# amrZ (Transcription factor AmrZ), Pseudomonas aeruginosa

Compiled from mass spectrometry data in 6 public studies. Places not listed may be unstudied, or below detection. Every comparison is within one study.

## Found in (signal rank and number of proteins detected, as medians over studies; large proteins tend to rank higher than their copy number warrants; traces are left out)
* cultured cells  rank 1700 of 3300 (5 studies, 330 to 2100)
* cultured cells (Pseudomonas aeruginosa with Pseudomonas phage phiKZ)  rank 2200 of 3300 (1 study)

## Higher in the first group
* carbenicillin (4 h) vs untreated 4 h control, in Pseudomonas aeruginosa clinical isolate LESB58 grown in cation-adjusted Mueller-Hinton broth: 13x (n=4)
* 10 µM D3 vs DMSO, in Pseudomonas aeruginosa PAO1 cells: 1.7x (n=4)

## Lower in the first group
* hydrogen peroxide (2 h) vs untreated 2 h control, in Pseudomonas aeruginosa clinical isolate LESB58 grown in cation-adjusted Mueller-Hinton broth: 2.4x (n=4)